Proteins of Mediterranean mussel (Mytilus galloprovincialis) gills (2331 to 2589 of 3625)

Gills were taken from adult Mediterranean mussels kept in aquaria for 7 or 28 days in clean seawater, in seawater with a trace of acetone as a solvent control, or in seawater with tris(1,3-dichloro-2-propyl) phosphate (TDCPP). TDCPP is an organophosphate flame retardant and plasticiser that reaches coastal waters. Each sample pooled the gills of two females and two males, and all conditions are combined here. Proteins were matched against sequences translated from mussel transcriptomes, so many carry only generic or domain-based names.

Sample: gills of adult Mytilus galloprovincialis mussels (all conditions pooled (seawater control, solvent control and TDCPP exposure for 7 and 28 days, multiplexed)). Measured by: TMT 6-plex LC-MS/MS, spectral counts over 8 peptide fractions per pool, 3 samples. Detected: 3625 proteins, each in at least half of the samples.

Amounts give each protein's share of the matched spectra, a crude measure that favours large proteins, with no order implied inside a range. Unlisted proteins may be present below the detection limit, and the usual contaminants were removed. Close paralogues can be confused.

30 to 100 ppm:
- A0A0C5Q4H8, Stimulator of interferon protein 1
- A0A8B6E6T5, DSBA-like thioredoxin domain-containing protein
- A0A8B6EG75, P2X purinoceptor 4
- AM593_00865, Uncharacterized protein [A0A3L5TT67]
- AM593_04460, SAM domain-containing protein [A0A3L5TT24]
- AM593_05194, Chromatin target of PRMT1 protein C-terminal domain-containing protein [A0A3L5TT21]
- AM593_10285, Rna-binding 15-like protein [A0A3L5TR60]
- Bax, Apoptosis regulator BAX [R4JJI2]
- ck2beta, Casein kinase II subunit beta [E4Z7F8]
- FREP3, Fibrinogen-related protein 3 [E6ZCD5]
- G5D8W7, Phosphoenolpyruvate carboxykinase
- J7IAK1, Glutathione S-transferase alpha
- LSM4, U6 snRNA-associated Sm-like protein LSm4 [A0A8B6FQU9]
- MGAL_10B000172, X-linked retinitis pigmentosa GTPase regulator [A0A8B6GPM0]
- MGAL_10B000197, protein-tyrosine-phosphatase [A0A8B6BWG4]
- MGAL_10B000338, Vacuolar protein sorting-associated protein 35 [A0A8B6DMH6]
- MGAL_10B000820, CARD domain-containing protein [A0A8B6F939]
- MGAL_10B001375, U6 snRNA-associated Sm-like protein LSm2 [A0A8B6G5B6]
- MGAL_10B001656, Uncharacterized protein [A0A8B6HS02]
- MGAL_10B002135, carnitine O-palmitoyltransferase [A0A8B6HC72]
- MGAL_10B003005, Protein pitchfork [A0A8B6C3X9]
- MGAL_10B003478, Prefoldin subunit 2 [A0A8B6BNH3]
- MGAL_10B003927, Sulfhydryl light chain [A0A8B6DJ63]
- MGAL_10B004822, Choline dehydrogenase [A0A8B6FLW8]
- MGAL_10B005064, Uncharacterized protein [A0A8B6BUP0]
- MGAL_10B005745, Galactokinase [A0A8B6GIP4]
- MGAL_10B005827, Uncharacterized protein [A0A8B6F6R8]
- MGAL_10B007145, 1,4-alpha-glucan branching enzyme [A0A8B6FC58]
- MGAL_10B007580, Intraflagellar transport protein 81 [A0A8B6FSL9]
- MGAL_10B007630, Anoctamin [A0A8B6D6T7]
- MGAL_10B007825, D-fructose-1,6-bisphosphate 1-phosphohydrolase [A0A8B6DL23]
- MGAL_10B008103, ODAD1 central coiled coil region domain-containing protein [A0A8B6EZQ0]
- MGAL_10B008132, 5'-nucleotidase domain-containing protein 1 [A0A8B6G0B0]
- MGAL_10B008663, RAC serine/threonine-protein kinase [A0A8B6CMV6]
- MGAL_10B008898, Sm protein G [A0A8B6GT15]
- MGAL_10B009479, Kindlin 2 [A0A8B6G210]
- MGAL_10B009692, Uncharacterized protein [A0A8B6ECT0]
- MGAL_10B010056, TIR domain-containing protein [A0A8B6DY63]
- MGAL_10B010920, Nucleolar protein 58 [A0A8B6D557]
- MGAL_10B011801, Glycogen [starch] synthase [A0A8B6G054]
- MGAL_10B012368, BED-type domain-containing protein [A0A8B6C5X0]
- MGAL_10B012786, RNA helicase [A0A8B6BKC1]
- MGAL_10B013050, alpha-L-fucosidase [A0A8B6C168]
- MGAL_10B013764, Titin [A0A8B6D7X2]
- MGAL_10B013863, non-specific serine/threonine protein kinase [A0A8B6E3Z5]
- MGAL_10B014589, Dynein heavy chain, axonemal [A0A8B6CLV8]
- MGAL_10B015929, Peflin [A0A8B6D0Y6]
- MGAL_10B016273, Protein OSCP1 [A0A8B6ETI3]
- MGAL_10B016943, Huntingtin interacting protein 1 [A0A8B6DSU3]
- MGAL_10B017128, IF rod domain-containing protein [A0A8B6EBU1]
- MGAL_10B017884, Protein scribble [A0A8B6BT87]
- MGAL_10B019264, Glycoside hydrolase family 38 N-terminal domain-containing protein [A0A8B6DJW8]
- MGAL_10B019870, LIM domain-binding protein 3 [A0A8B6FH76]
- MGAL_10B020067, Synaptogyrin [A0A8B6GEA7]
- MGAL_10B020397, HMG box domain-containing protein [A0A8B6ENN9]
- MGAL_10B020773, Tryptophan--tRNA ligase, cytoplasmic [A0A8B6D767]
- MGAL_10B020780, Proline-serine-threonine phosphatase interacting protein 2 [A0A8B6CUU3]
- MGAL_10B020795, Uncharacterized protein [A0A8B6HJ58]
- MGAL_10B021717, Uncharacterized protein [A0A8B6FP69]
- MGAL_10B021994, Phosphatidylinositol-binding clathrin assembly protein [A0A8B6DG25]
- MGAL_10B022355, Phosphatidylinositol-4,5-bisphosphate 3-kinase [A0A8B6BRR8]
- MGAL_10B022414, WW domain-containing oxidoreductase [A0A8B6EIP0]
- MGAL_10B022415, Tubulin-specific chaperone D [A0A8B6GFI1]
- MGAL_10B022496, Ras homolog enriched in brain [A0A8B6BFI8]
- MGAL_10B023271, ADP-dependent glucokinase [A0A8B6C5E6]
- MGAL_10B023727, ATP-dependent DNA helicase 2 subunit 2 [A0A8B6DPW3]
- MGAL_10B023777, non-specific serine/threonine protein kinase [A0A8B6HGB4]
- MGAL_10B023796, Retinol-binding protein 4 [A0A8B6BQI5]
- MGAL_10B024005, Uncharacterized protein [A0A8B6BG88]
- MGAL_10B024014, U4/U6.U5 tri-snRNP component SNU23 [A0A8B6DS35]
- MGAL_10B024749, Copine C-terminal domain-containing protein [A0A8B6BPR3]
- MGAL_10B024771, LIM zinc-binding domain-containing protein [A0A8B6G3C6]
- MGAL_10B025752, EF-hand domain-containing protein [A0A8B6DQY3]
- MGAL_10B026465, Uncharacterized protein [A0A8B6G8X2]
- MGAL_10B026681, Uncharacterized protein [A0A8B6C366]
- MGAL_10B026862, Leucine-rich repeat protein soc-2 homolog [A0A8B6DVV5]
- MGAL_10B027018, WW domain-binding protein 11 [A0A8B6D1K9]
- MGAL_10B027327, Multifunctional protein CAD [A0A8B6FPV1]
- MGAL_10B027762, Serine racemase [A0A8B6DJJ6]
- MGAL_10B027931, Epimerase family protein SDR39U1 [A0A8B6BJ87]
- MGAL_10B027985, V-type proton ATPase subunit a [A0A8B6DAR5]
- MGAL_10B028181, ADP-ribosylation factor-like protein 1 [A0A8B6F0T5]
- MGAL_10B029202, Solute carrier family 25 (Mitochondrial carnitine/acylcarnitine transporter), member 20/29 [A0A8B6DIR2]
- MGAL_10B029304, Prenylcysteine oxidase / farnesylcysteine lyase [A0A8B6ET55]
- MGAL_10B029745, Brain tumor protein [A0A8B6DBJ6]
- MGAL_10B030179, Peptidyl-prolyl cis-trans isomerase [A0A8B6GFX5]
- MGAL_10B030747, Uncharacterized protein [A0A8B6FSI9]
- MGAL_10B030930, peptidylprolyl isomerase [A0A8B6EEC5]
- MGAL_10B032529, Coiled-coil domain-containing protein 181 [A0A8B6CN81]
- MGAL_10B033415, Coiled-coil domain-containing protein 171 [A0A8B6FZ96]
- MGAL_10B033806, Sulfotransferase domain-containing protein [A0A8B6EHG3]
- MGAL_10B033971, Transglutaminase C-terminal domain-containing protein [A0A8B6FG43]
- MGAL_10B034543, Thioredoxin domain-containing protein [A0A8B6HDX1]
- MGAL_10B034642, Rho GTPase-activating protein 8 [A0A8B6DT77]
- MGAL_10B035961, EF-hand domain-containing protein [A0A8B6CRE6]
- MGAL_10B036007, Phospholipase A-2-activating protein [A0A8B6D2P0]
- MGAL_10B036222, VWFA domain-containing protein [A0A8B6BS30]
- MGAL_10B036649, Tubulin beta chain [A0A8B6EGF3]
- MGAL_10B036680, (S)-3-amino-2-methylpropionate transaminase [A0A8B6DME3]
- MGAL_10B038051, Charged multivesicular body protein 5 [A0A8B6D837]
- MGAL_10B038159, Leucine-rich repeat-containing protein 71 [A0A8B6HPP0]
- MGAL_10B038177, NADP-dependent oxidoreductase domain-containing protein [A0A8B6GM89]
- MGAL_10B038450, Cation-dependent mannose-6-phosphate receptor [A0A8B6EQS7]
- MGAL_10B039444, Sulfhydryl light chain [A0A8B6C1S6]
- MGAL_10B040141, Cathepsin L [A0A8B6E8W0]
- MGAL_10B040346, ethanolamine-phosphate cytidylyltransferase [A0A8B6HPI9]
- MGAL_10B040374, Myosin V [A0A8B6FZZ0]
- MGAL_10B040715, C-type lectin domain-containing protein [A0A8B6CUX6]
- MGAL_10B040954, Uncharacterized protein [A0A8B6HK15]
- MGAL_10B041098, MACPF domain-containing protein [A0A8B6H884]
- MGAL_10B042401, Cilia- and flagella-associated protein 69 ARM repeats domain-containing protein [A0A8B6CFP4]
- MGAL_10B042487, Argininosuccinate lyase [A0A8B6D9X9]
- MGAL_10B042912, Mitochondrial cytochrome c oxidase subunit VIc/VIIs domain-containing protein [A0A8B6G918]
- MGAL_10B043255, E3 ubiquitin-protein ligase [A0A8B6CWC4]
- MGAL_10B043264, Death domain-containing protein [A0A8B6DSC9]
- MGAL_10B043687, Presequence protease, mitochondrial [A0A8B6HQP2]
- MGAL_10B043814, Sorbitol dehydrogenase [A0A8B6C0Z1]
- MGAL_10B044550, Transmembrane protein 53 [A0A8B6BQS6]
- MGAL_10B045637, Golgi SNAP receptor complex member 1 [A0A8B6EK43]
- MGAL_10B046233, C-type lectin domain-containing protein [A0A8B6H2A3]
- MGAL_10B046346, Inner nuclear membrane protein Man1 [A0A8B6DTL7]
- MGAL_10B046470, Ig-like domain-containing protein [A0A8B6D9M4]
- MGAL_10B046952, AAA+ ATPase domain-containing protein [A0A8B6BS76]
- MGAL_10B047211, Aspartyl-tRNA synthetase [A0A8B6EB32]
- MGAL_10B047431, NAD-dependent epimerase/dehydratase domain-containing protein [A0A8B6CYG5]
- MGAL_10B048457, Dedicator of cytokinesis protein 1 [A0A8B6GAC5]
- MGAL_10B049017, Phospholipase A2 [A0A8B6FZU3]
- MGAL_10B049070, Cytosolic Fe-S cluster assembly factor NUBP2 homolog [A0A8B6G1H5]
- MGAL_10B049212, Enoyl reductase (ER) domain-containing protein [A0A8B6FNZ7]
- MGAL_10B049429, 5'-nucleotidase [A0A8B6F3T1]
- MGAL_10B049538, Hemicentin [A0A8B6E448]
- MGAL_10B049821, Biogenesis of lysosome-related organelles complex 1 subunit 7 [A0A8B6GU05]
- MGAL_10B050095, Metabotropic glutamate receptor 6/7/8 [A0A8B6C0J2]
- MGAL_10B050557, Template-activating factor I [A0A8B6DC85]
- MGAL_10B050567, Amidohydrolase 3 domain-containing protein [A0A8B6BQY8]
- MGAL_10B050625, Proteasome activator subunit 4 [A0A8B6DN62]
- MGAL_10B052078, Small subunit ribosomal protein S24 [A0A8B6DB72]
- MGAL_10B052326, DUF268 domain-containing protein [A0A8B6CV75]
- MGAL_10B052664, Carnitine O-acetyltransferase [A0A8B6DJD2]
- MGAL_10B052684, Opine dehydrogenase domain-containing protein [A0A8B6EDE5]
- MGAL_10B053591, Peroxin-19 [A0A8B6D3K4]
- MGAL_10B053602, dynamin GTPase [A0A8B6CT47]
- MGAL_10B053715, Ragulator complex protein LAMTOR1 [A0A8B6EZ48]
- MGAL_10B054062, EF-hand domain-containing protein [A0A8B6EPJ8]
- MGAL_10B054066, Fibropellin-1 [A0A8B6ETV1]
- MGAL_10B054533, Sulfotransferase domain-containing protein [A0A8B6GPR0]
- MGAL_10B055148, Counting factor associated protein D [A0A8B6BSD4]
- MGAL_10B056308, ADP-ribosyl cyclase/cyclic ADP-ribose hydrolase [A0A8B6FBX6]
- MGAL_10B058514, Cellular retinoic acid-binding protein 2 [A0A8B6GYX2]
- MGAL_10B058600, Uncharacterized protein [A0A8B6F3H4]
- MGAL_10B058878, peptidylprolyl isomerase [A0A8B6FDL4]
- MGAL_10B058981, Mitochondria-eating protein [A0A8B6HT72]
- MGAL_10B059116, PH domain-containing protein [A0A8B6G8F8]
- MGAL_10B059209, Mitochondria-eating protein C-terminal domain-containing protein [A0A8B6EGV7]
- MGAL_10B059461, Uncharacterized protein [A0A8B6FJG2]
- MGAL_10B059468, Ig-like domain-containing protein [A0A8B6BXG5]
- MGAL_10B059511, TIR domain-containing protein [A0A8B6GDI4]
- MGAL_10B059740, 15-hydroxyprostaglandin dehydrogenase [A0A8B6EKZ9]
- MGAL_10B060200, GRAM domain-containing protein [A0A8B6DKA1]
- MGAL_10B061481, Basal body-orientation factor 1 [A0A8B6CBQ6]
- MGAL_10B061712, Luc7-like protein 3 [A0A8B6GR16]
- MGAL_10B062498, N-terminal methionine N(alpha)-acetyltransferase NatE [A0A8B6BVD3]
- MGAL_10B063698, Cytochrome c oxidase assembly factor 6 [A0A8B6BWF7]
- MGAL_10B064000, MYND-type domain-containing protein [A0A8B6CW59]
- MGAL_10B064416, phenylalanine 4-monooxygenase [A0A8B6DP95]
- MGAL_10B064840, EF-hand domain-containing protein [A0A8B6CC76]
- MGAL_10B065534, EGF-like domain-containing protein [A0A8B6FFI7]
- MGAL_10B066019, Testicular haploid expressed gene protein-like [A0A8B6EDU5]
- MGAL_10B066432, Uncharacterized protein [A0A8B6E5X7]
- MGAL_10B066646, Calmodulin-like protein 3 [A0A8B6C2M7]
- MGAL_10B066784, non-specific serine/threonine protein kinase [A0A8B6FY99]
- MGAL_10B066986, non-specific serine/threonine protein kinase [A0A8B6EF34]
- MGAL_10B068134, 2-oxoisovalerate dehydrogenase E1 component beta subunit [A0A8B6CTD7]
- MGAL_10B068798, Charged multivesicular body protein 6 [A0A8B6F624]
- MGAL_10B069031, LRRCT domain-containing protein [A0A8B6BKV3]
- MGAL_10B069366, Antistasin-like domain-containing protein [A0A8B6BW56]
- MGAL_10B069612, WW domain-containing protein [A0A8B6GCC4]
- MGAL_10B069664, B box-type domain-containing protein [A0A8B6E723]
- MGAL_10B069693, Cytochrome P450, family 3, subfamily A [A0A8B6HRF6]
- MGAL_10B070086, Uncharacterized protein [A0A8B6HSY5]
- MGAL_10B070135, GH18 domain-containing protein [A0A8B6HD15]
- MGAL_10B070235, SNW domain-containing protein 1 [A0A8B6E4Q0]
- MGAL_10B070373, C-type lectin domain-containing protein [A0A8B6HEU0]
- MGAL_10B070700, Aldoketomutase [A0A8B6DVH0]
- MGAL_10B070918, Fatty acid-binding protein 7, brain [A0A8B6CDJ8]
- MGAL_10B071520, Uncharacterized protein [A0A8B6BPN7]
- MGAL_10B071548, Protein SCO1/2 [A0A8B6FNK2]
- MGAL_10B071797, Acyl carrier protein [A0A8B6CIW7]
- MGAL_10B071857, All-trans-retinol dehydrogenase (NAD+) [A0A8B6CKL4]
- MGAL_10B072073, Uncharacterized protein [A0A8B6EVW3]
- MGAL_10B072161, Developmentally-regulated GTP-binding protein 1 [A0A8B6FI54]
- MGAL_10B072753, Cysteine and histidine-rich domain-containing protein 1 [A0A8B6GKG6]
- MGAL_10B073171, Katanin p60 ATPase-containing subunit A1 [A0A8B6DI49]
- MGAL_10B073290, UBX domain-containing protein 1 [A0A8B6GPT2]
- MGAL_10B073910, Microsomal glutathione S-transferase 1 [A0A8B6DP64]
- MGAL_10B074270, SH3 domain-containing protein [A0A8B6F175]
- MGAL_10B074429, U4/U6.U5 tri-snRNP-associated protein 1 [A0A8B6HLF4]
- MGAL_10B074610, NADH dehydrogenase [ubiquinone] 1 beta subcomplex subunit 7 [A0A8B6F5Y0]
- MGAL_10B074667, mRNA (guanine-N(7))-methyltransferase [A0A8B6EWS1]
- MGAL_10B074742, UPAR/Ly6 domain-containing protein [A0A8B6CRP3]
- MGAL_10B075271, Sarcolemmal membrane-associated protein [A0A8B6FWP6]
- MGAL_10B075288, Sulfatase-modifying factor enzyme-like domain-containing protein [A0A8B6D9H6]
- MGAL_10B076407, Proprotein convertase subtilisin/kexin type 5 [A0A8B6DSJ3]
- MGAL_10B076463, Tripartite motif-containing protein 33 [A0A8B6HN98]
- MGAL_10B076535, Pre-mRNA 3'-end-processing factor FIP1 [A0A8B6BW02]
- MGAL_10B076697, Protein BCCIP homolog [A0A8B6EEX1]
- MGAL_10B076953, Eukaryotic translation initiation factor 2A [A0A8B6EZ91]
- MGAL_10B077013, galactosylgalactosylxylosylprotein 3-beta-glucuronosyltransferase [A0A8B6EC82]
- MGAL_10B077391, Transglutaminase 1 [A0A8B6DTN3]
- MGAL_10B077900, Myosin XVI [A0A8B6CD56]
- MGAL_10B077923, Kringle domain-containing protein [A0A8B6EPS3]
- MGAL_10B078423, TPM domain-containing protein [A0A8B6H245]
- MGAL_10B078938, Carboxypeptidase Q [A0A8B6G952]
- MGAL_10B079089, UBX domain-containing protein 1 [A0A8B6HQZ9]
- MGAL_10B079470, THO complex subunit 7 [A0A8B6G9T6]
- MGAL_10B080581, Dehydrogenase/reductase SDR family member 1 [A0A8B6BVJ9]
- MGAL_10B080761, Uncharacterized protein [A0A8B6DKH9]
- MGAL_10B081384, Cytoplasmic phosphatidylinositol transfer protein 1 [A0A8B6BHL6]
- MGAL_10B081849, Integrin beta 1 [A0A8B6EMG5]
- MGAL_10B082010, Carboxypeptidase E [A0A8B6EQP5]
- MGAL_10B082457, Solute carrier family 8 (Sodium/calcium exchanger) [A0A8B6D9R4]
- MGAL_10B083032, S phase cyclin A-associated protein in the endoplasmic reticulum [A0A8B6CQG7]
- MGAL_10B083527, Dynein heavy chain 2, cytosolic [A0A8B6GVD5]
- MGAL_10B083861, Uncharacterized protein [A0A8B6GFG3]
- MGAL_10B083897, Peptidyl-prolyl cis-trans isomerase [A0A8B6F8T9]
- MGAL_10B084967, Apextrin C-terminal domain-containing protein [A0A8B6EPI1]
- MGAL_10B085061, Small subunit ribosomal protein S30e [A0A8B6DMY7]
- MGAL_10B085214, Sepiapterin reductase [A0A8B6H4Y6]
- MGAL_10B085350, Golgin subfamily A member 4 [A0A8B6FPG0]
- MGAL_10B085730, Charged multivesicular body protein 3 [A0A8B6DAR3]
- MGAL_10B085794, Caspase family p20 domain-containing protein [A0A8B6GPT5]
- MGAL_10B086083, Ribosome maturation protein SDO1 [A0A8B6EAR1]
- MGAL_10B086487, C1q domain-containing protein [A0A8B6EX07]
- MGAL_10B087228, Mitochondrial pyruvate carrier [A0A8B6C3D2]
- MGAL_10B087302, Regucalcin [A0A8B6HEL4]
- MGAL_10B087409, Poly [ADP-ribose] polymerase [A0A8B6D7V5]
- MGAL_10B087830, Uncharacterized protein [A0A8B6FXD6]
- MGAL_10B088036, S-(Hydroxymethyl)glutathione dehydrogenase / alcohol dehydrogenase [A0A8B6D7G1]
- MGAL_10B088042, Uncharacterized protein [A0A8B6GNI1]
- MGAL_10B088044, Sialate O-acetylesterase [A0A8B6FQ59]
- MGAL_10B088271, Intraflagellar transport protein 43 [A0A8B6H4N7]
- MGAL_10B089030, Selenoprotein N [A0A8B6FND8]
- MGAL_10B089546, AP-1 complex subunit mu [A0A8B6GHK9]
- MGAL_10B089677, Dehydrogenase/reductase SDR family member 4 [A0A8B6C2Q4]
- MGAL_10B090091, Glucose-methanol-choline oxidoreductase N-terminal domain-containing protein [A0A8B6D4D5]
- MGAL_10B090285, Enoyl-CoA hydratase [A0A8B6H4R2]
- MGAL_10B091762, EGF-like domain-containing protein [A0A8B6FPC9]
- MGAL_10B092248B, Tyrosine-protein kinase [A0A8B6FAT2]
- MGAL_10B092362B, SWI/SNF complex subunit SMARCC2 [A0A8B6HBF3]
- MGAL_10B092382A, VWFD domain-containing protein [A0A8B6HNF8]
- MGAL_10B092648, Forkhead box protein K [A0A8B6FRZ6]
- MGAL_10B093182, Transcriptional repressor p66 coiled-coil MBD2-interaction domain-containing protein [A0A8B6DHK7]
- MGAL_10B093466, Uncharacterized protein [A0A8B6BXC1]
- MGAL_10B093535, Signal transducer and activator of transcription 5B [A0A8B6BH13]
- MGAL_10B093982, peptide-methionine (R)-S-oxide reductase [A0A8B6D5V2]
- MGAL_10B094527, Blast:Frizzled-1 [A0A8B6DAZ0]
- MgC1q19, Putative C1q domain containing protein MgC1q19 [F0V456]
- MgC1q3, Putative C1q domain containing protein MgC1q3 [F0V440]
- MgC1q9, Putative C1q domain containing protein MgC1q9 [F0V446]